== SPP1 (Probable sucrose-phosphatase 1) in Oryza sativa ==

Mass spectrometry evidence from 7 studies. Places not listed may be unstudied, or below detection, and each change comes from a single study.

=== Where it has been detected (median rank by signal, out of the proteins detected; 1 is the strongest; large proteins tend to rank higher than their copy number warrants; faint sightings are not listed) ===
  leaf (Oryza sativa with Magnaporthe oryzae)  rank 280 of 2300 (1 study)
  anther  rank 400 of 1700 (1 study)
  leaf  rank 820 of 6200 (5 studies, 370 to 3300)
  seedling  rank 2600 of 4200 (1 study)
  seed  rank 3200 of 6000 (1 study)